**TNIK – TRAF2 and NCK-interacting protein kinase, Homo sapiens [Q9UKE5] (entries 1 to 238 of 477)**

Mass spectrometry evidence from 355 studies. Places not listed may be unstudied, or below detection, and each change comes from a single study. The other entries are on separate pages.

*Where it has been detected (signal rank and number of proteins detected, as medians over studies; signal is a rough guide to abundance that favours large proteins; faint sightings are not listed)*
Mast97 cells: rank 480 of 8700 (1 study)
MAST109 cells: rank 570 of 8700 (1 study)
renal proximal tubular epithelial cells (Homo sapiens with BK polyomavirus): rank 630 of 7500 (1 study)
renal proximal tubular epithelial cells: rank 640 of 7500 (1 study)
KCNR cells: rank 690 of 8700 (1 study)
platelets: rank 540 of 3300 (6 studies, 460 to 870)
tumor-associated macrophages: rank 690 of 4700 (2 studies, 590 to 790)
entorhinal cortex: rank 850 of 4800 (1 study)
iPSC-derived cortical neurons: rank 870 of 4600 (1 study)
BE(2)-C cells: rank 1100 of 7400 (1 study)
KM12 cells: rank 1000 of 5500 (2 studies, 570 to 1400)
SK-MEL-28 cells: rank 1100 of 7000 (2 studies, 360 to 1900)
HaCaT cells (Homo sapiens with Human alphaherpesvirus 1): rank 1100 of 5800 (1 study)
BT-20 cells: rank 1400 of 8100 (1 study)
WaGa cells (Homo sapiens with Merkel cell polyomavirus): rank 1000 of 4200 (1 study)
blood platelets: rank 840 of 2600 (4 studies, 720 to 1100)
enteroids: rank 1300 of 6300 (1 study)
T2 cells: rank 1100 of 4700 (1 study)
skin-derived mast cells: rank 1200 of 4100 (1 study)
peripheral blood AML blasts: rank 1400 of 5500 (1 study)
MKL-1 cells (Homo sapiens with Merkel cell polyomavirus): rank 1200 of 3900 (1 study)
pancreatic cancer cells: rank 1500 of 6300 (1 study)
TEX cells: rank 1600 of 6800 (1 study)
JHOC-5 cells: rank 1700 of 6900 (2 studies, 1500 to 1800)
iPSC-derived astrocytes (Homo sapiens with JC polyomavirus): rank 1800 of 7600 (1 study)
HFFF-TERT fibroblasts (Homo sapiens with human cytomegalovirus): rank 1600 of 5800 (1 study)
jejunal mucosa: rank 1700 of 6400 (1 study)
RC-K8 cells: rank 1900 of 7800 (1 study)
prefrontal cortex: rank 2000 of 8500 (1 study)
CA1 region of hippocampus: rank 1600 of 5300 (1 study)
COR-L24 cells: rank 2000 of 8500 (1 study)
143B cells: rank 1500 of 4500 (1 study)
urothelial cells: rank 1900 of 7500 (1 study)
naive T cells: rank 1600 of 5400 (1 study)
urothelial cells (Homo sapiens with BK polyomavirus): rank 2000 of 7500 (1 study)
KM12L4a cells: rank 1700 of 5600 (1 study)
temporal cortex: rank 1600 of 4800 (2 studies, 890 to 2300)
memory T cells: rank 1700 of 5500 (1 study)
medulloblastoma tumor: rank 2100 of 8300 (1 study)
motor cortex: rank 1300 of 3000 (1 study)
skin mast cells: rank 1300 of 2900 (1 study)
Caki-2 cells: rank 1400 of 3300 (1 study)
LS1034 cells: rank 2100 of 7900 (1 study)
iPSC-derived neural cells: rank 2200 of 8300 (1 study)
perirhinal cortex: rank 1700 of 4900 (1 study)
hippocampal graft (Homo sapiens with Mus musculus): rank 2100 of 7600 (1 study)
intestinal epithelial cell monolayers: rank 1900 of 5500 (1 study)
adipose tissue mast cells: rank 1400 of 3000 (1 study)
cortical plate: rank 1300 of 2600 (1 study)
Hs 578T cells: rank 1900 of 5500 (1 study)
brain: rank 1800 of 5100 (3 studies, 1800 to 2300)
cortical organoids: rank 1900 of 5500 (2 studies, 1400 to 2500)
KBM-7 cells: rank 2300 of 7500 (1 study)
fibroblasts: rank 2200 of 7000 (2 studies, 1300 to 3100)
peripheral blood mononuclear cells: rank 2100 of 6300 (3 studies, 640 to 2600)
jejunal enteroids: rank 2200 of 6700 (1 study)
midbrain organoids: rank 1300 of 2500 (1 study)
medulloblastoma: rank 2400 of 7700 (2 studies, 2000 to 2800)
WPMY-1 cells: rank 1500 of 3100 (1 study)
SH-SY5Y cells: rank 2600 of 8600 (6 studies, 770 to 6100)
CD3+ T cells: rank 1600 of 3100 (1 study)
WM239A cells: rank 2400 of 7200 (1 study)
hippocampus: rank 2000 of 4800 (3 studies, 1400 to 3300)
THP-1 macrophages (Homo sapiens with Vaccinia virus): rank 2500 of 7200 (1 study)
KM12SM cells: rank 2400 of 6700 (1 study)
fibroblasts (Homo sapiens with Human betaherpesvirus 5): rank 2400 of 6900 (1 study)
dorsolateral prefrontal cortex: rank 1600 of 2800 (1 study)
THP-1 macrophages: rank 2300 of 6000 (2 studies, 2200 to 2400)
HCT116 cells: rank 2400 of 6300 (17 studies, middle half 2200 to 4200)
intestinal organoid monolayers (Homo sapiens with microbial community): rank 2400 of 6300 (1 study)
LS174T cells: rank 1800 of 3500 (1 study)
medulla oblongata: rank 1700 of 2900 (1 study)
middle temporal gyrus: rank 1800 of 3200 (1 study)
macrophages: rank 2000 of 3900 (1 study)
iPSC-derived neurons: rank 2600 of 6900 (3 studies, 1400 to 3500)
HMy2.C1R cells: rank 2800 of 7700 (1 study)
regulatory T cells: rank 1800 of 3100 (1 study)
LS180 cells: rank 3400 of 11000 (1 study)
jejunal enterocytes: rank 2500 of 6200 (1 study)
embryonic stem cells: rank 3100 of 9000 (3 studies, 2500 to 3800)
valve interstitial cells: rank 2800 of 7600 (1 study)
MKN45 cells: rank 1600 of 2400 (1 study)
Flp-In T-REx 293 cells: rank 3000 of 8300 (1 study)
KM12C cells: rank 2700 of 6800 (1 study)
SW1463 cells: rank 3000 of 8600 (1 study)
temporal lobe: rank 2000 of 3800 (1 study)
induced pluripotent stem cells: rank 2900 of 7800 (13 studies, middle half 1500 to 3000)
cerebral cortex: rank 2600 of 6200 (2 studies, 2200 to 3000)
sensorimotor cortex: rank 1900 of 3200 (1 study)
ES-2 cells: rank 2300 of 4800 (1 study)
hepatic stellate cells: rank 2700 of 6400 (1 study)
HEL92.1.7 cells: rank 2600 of 5800 (1 study)
cholangiocytes: rank 2900 of 7500 (1 study)
kidney tubular epithelial cells: rank 3300 of 9200 (1 study)
premotor cortex: rank 2100 of 3700 (1 study)
hCMEC/D3 cells: rank 2000 of 3200 (1 study)
ARPE-19 cells: rank 2800 of 6600 (2 studies, 2700 to 2900)
frontal cortex: rank 2500 of 5300 (2 studies, 2200 to 2800)
parietal cortex: rank 2100 of 3700 (1 study)
olfactory bulb: rank 1900 of 3000 (2 studies, 1700 to 2200)
OVSAHO cells: rank 2500 of 5000 (1 study)
Huh7 cells: rank 3200 of 8200 (5 studies, 1900 to 5000)
NIH:OVCAR-3 cells: rank 2500 of 4900 (1 study)
IGROV1 cells: rank 2500 of 5200 (1 study)
HEK293T cells: rank 3000 of 7000 (19 studies, middle half 2500 to 3900)
SU.86.86 cells: rank 3200 of 7900 (1 study)
DAOY cells: rank 3000 of 7000 (1 study)
conventional CD4+ T cells: rank 2000 of 3000 (1 study)
SW480 and SW620 cells: rank 2200 of 3700 (1 study)
patient-derived tumoroids: rank 2900 of 6600 (1 study)
HSB-2 cells: rank 2100 of 3300 (1 study)
CaOV3 cells: rank 2600 of 5000 (1 study)
induced hepatocytes: rank 2800 of 5900 (1 study)
fibroblasts (Homo sapiens with Murine respirovirus): rank 3100 of 7300 (1 study)
ileum: rank 2200 of 3500 (1 study)
KYSE-270 cells: rank 3300 of 8300 (1 study)
peripheral blood leukemia cells: rank 2700 of 5600 (3 studies, 1400 to 4000)
PSN1 cells: rank 3400 of 8900 (1 study)
Merkel cell carcinoma xenograft tumor (Homo sapiens with Mus musculus): rank 3800 of 11000 (1 study)
cerebellum: rank 2300 of 3900 (1 study)
U937 cells: rank 2900 of 6400 (3 studies, 2000 to 4100)
A2780 cells: rank 2600 of 4900 (1 study)
HEK293 cells: rank 3100 of 7200 (14 studies, middle half 2300 to 4800)
KURAMOCHI cells: rank 2600 of 5100 (1 study)
HEK293T cells (Homo sapiens with Severe acute respiratory syndrome coronavirus 2): rank 2700 of 5200 (1 study)
SEM cells: rank 3300 of 8100 (1 study)
K562 cells: rank 2900 of 6100 (16 studies, middle half 2400 to 3200)
embryoid bodies: rank 3200 of 7200 (1 study)
keratinocytes: rank 2400 of 4300 (1 study)
white matter: rank 3100 of 6900 (1 study)
adrenal gland: rank 3000 of 6300 (1 study)
ECRF24 cells: rank 2200 of 3300 (1 study)
diffuse intrinsic pontine glioma cells: rank 2400 of 4100 (1 study)
HaCaT cells: rank 3500 of 8400 (3 studies, 1000 to 6200)
iPSC-derived dopaminergic neurons: rank 3600 of 8800 (1 study)
PeTa cells: rank 2300 of 3700 (1 study)
glioblastoma tumor: rank 2200 of 3100 (1 study)
glioma stem cells: rank 3300 of 7000 (1 study)
aortic smooth muscle cells: rank 2800 of 5300 (1 study)
kidney endothelial cells: rank 3600 of 8500 (1 study)
iPSC-derived retinal pigment epithelium: rank 3500 of 7600 (1 study)
foreskin fibroblasts: rank 3400 of 7200 (1 study)
colon organoids: rank 2900 of 5400 (2 studies, 2100 to 3800)
melanoma cells: rank 3500 of 7400 (1 study)
iPSC-derived neuronal cells: rank 3500 of 7600 (1 study)
high-grade glioma: rank 2700 of 4600 (1 study)
HEL cells: rank 3000 of 5500 (1 study)
SK-MEL-239 cells: rank 2800 of 4700 (1 study)
MRC-5 cells (Homo sapiens with Simian adenovirus Y25 with Severe acute respiratory syndrome coronavirus 2): rank 3100 of 5900 (1 study)
SET-2 cells: rank 3200 of 5900 (1 study)
MOLM-13 cells: rank 2600 of 3800 (1 study)
dentate gyrus: rank 2900 of 4900 (1 study)
CD4+CCR6+ T cells: rank 2900 of 5000 (1 study)
LOUCY cells: rank 2500 of 3600 (1 study)
K029A cells: rank 3400 of 6600 (1 study)
dermal fibroblasts: rank 3200 of 5700 (2 studies, 3000 to 3300)
cerebral organoids: rank 3500 of 6800 (3 studies, 1400 to 4500)
SW620 cells: rank 3400 of 6700 (4 studies, 2000 to 4400)
MRC-5 cells: rank 3200 of 5900 (1 study)
neutrophils: rank 3000 of 5000 (1 study)
brain endothelial cells: rank 3900 of 8500 (1 study)
coronary artery smooth muscle cells: rank 2700 of 4000 (1 study)
cardiac endothelial cells: rank 3900 of 8400 (1 study)
cardiac organoids: rank 3500 of 6600 (1 study)
MD55A3 cells: rank 3800 of 7700 (1 study)
MDA-MB-231 cells: rank 3800 of 7600 (2 studies, 1900 to 5700)
induced neurons: rank 3800 of 7600 (3 studies, 1200 to 4000)
NCI-H1975 cells: rank 3900 of 7900 (1 study)
granulosa cells: rank 3300 of 5700 (1 study)
mesenchymal stem cells: rank 3600 of 6800 (1 study)
liver endothelial cells: rank 4100 of 8400 (1 study)
SK-MEL-2 cells: rank 3600 of 6600 (1 study)
T-REx-293 cells: rank 4200 of 8900 (1 study)
pancreatic stellate cells: rank 2900 of 4200 (1 study)
SD-1 cells: rank 3400 of 5700 (1 study)
SW1990 cells: rank 3800 of 7000 (1 study)
lung endothelial cells: rank 4200 of 8500 (1 study)
SNU-C5 cells (Homo sapiens with Escherichia coli): rank 4300 of 9100 (1 study)
transplanted colon organoids: rank 3700 of 6700 (1 study)
T cells: rank 3300 of 5300 (2 studies, 3200 to 3400)
KG-1a cells: rank 3500 of 6000 (1 study)
HT-29 cells: rank 4000 of 7500 (5 studies, 1900 to 6000)
RCC4 cells: rank 3700 of 6300 (1 study)
U251 cells: rank 3400 of 5400 (1 study)
HAP1 cells: rank 4200 of 8300 (2 studies, 3600 to 4900)
JJN-3 cells: rank 4300 of 8400 (1 study)
breast tumor: rank 3200 of 4900 (1 study)
urinary bladder: rank 3200 of 4600 (1 study)
metastatic pancreatic ductal adenocarcinoma tumor: rank 3900 of 7000 (1 study)
SNU-C5 cells: rank 4200 of 8000 (1 study)
HFFF-TERT fibroblasts (Homo sapiens with Human betaherpesvirus 5): rank 4200 of 7800 (1 study)
SK-N-SH cells (Homo sapiens with Severe acute respiratory syndrome coronavirus 2): rank 3200 of 4600 (1 study)
lentoid bodies: rank 4400 of 8700 (1 study)
MDA-MB-468 cells: rank 5000 of 11000 (1 study)
brain organoids (Homo sapiens with Oropouche virus): rank 3500 of 5200 (1 study)
SW480 cells: rank 4100 of 7400 (4 studies, 3300 to 5700)
retinal pigment epithelium: rank 4100 of 7100 (1 study)
TT cells: rank 4400 of 8100 (1 study)
hESC-derived organoids: rank 4100 of 7200 (1 study)
NB4 cells: rank 3800 of 6000 (1 study)
iPSC-derived cardiomyocytes: rank 4500 of 8600 (2 studies, 4100 to 5000)
lung: rank 4800 of 9800 (2 studies, 3700 to 6000)
iPSC-derived astrocytes: rank 4100 of 6900 (2 studies, 3500 to 4700)
iPSC-derived cardiac cells: rank 4100 of 6800 (1 study)
aortic endothelial cells: rank 4600 of 8600 (1 study)
HUVEC: rank 4300 of 7500 (4 studies, 2500 to 6300)
colon cancer cells: rank 3900 of 6100 (1 study)
iPSC-derived myoblasts: rank 3800 of 5700 (1 study)
HPAC cells: rank 3900 of 6100 (1 study)
1321N1 cells: rank 5300 of 11000 (1 study)
Caco-2 cells (Homo sapiens with Severe acute respiratory syndrome coronavirus 2): rank 4500 of 7400 (1 study)
Huh7 cells (Homo sapiens with MERS coronavirus): rank 4300 of 6900 (1 study)
PC-3 cells: rank 5000 of 9000 (1 study)
iPSC-derived midbrain progenitor cells: rank 4300 of 6700 (1 study)
endothelial colony forming cells: rank 4800 of 8300 (1 study)
pancreatic tumor: rank 4800 of 8200 (2 studies, 4400 to 5200)
Caco-2 cells: rank 4600 of 7400 (1 study)
left ventricle: rank 4400 of 6700 (2 studies, 3800 to 4900)
glioblastoma: rank 4900 of 8300 (2 studies, 3400 to 6400)
blood outgrowth endothelial cells: rank 4900 of 8300 (1 study)
pancreas: rank 4300 of 6200 (1 study)
U2OS cells: rank 4700 of 7400 (3 studies, 4700 to 6600)
SK-N-BE(2) cells: rank 4700 of 7600 (1 study)
microglia: rank 4600 of 7200 (1 study)
OECM-1 cells: rank 4500 of 6700 (1 study)
lymphoma cell lines: rank 5200 of 9100 (1 study)
HT-1080 cells: rank 5100 of 8500 (2 studies, 4800 to 5400)
U1 cells (Homo sapiens with Human immunodeficiency virus 1): rank 4500 of 6400 (1 study)
LPS141 cells: rank 5100 of 8200 (1 study)
NB1 cells: rank 5100 of 8300 (2 studies, 4000 to 6300)
D283 Med cells: rank 5600 of 9600 (1 study)
QBI-293 cells: rank 4800 of 7000 (1 study)
Calu-3 cells (Homo sapiens with Severe acute respiratory syndrome coronavirus 2): rank 5000 of 7400 (3 studies, 2400 to 5000)
RKO cells: rank 4900 of 7000 (1 study)
Calu-3 cells: rank 5100 of 7400 (1 study)
Flp-In 293 cells: rank 5200 of 7700 (1 study)
NCI-H2030 cells: rank 5500 of 7900 (1 study)
MIA PaCa-2 cells: rank 5800 of 8600 (1 study)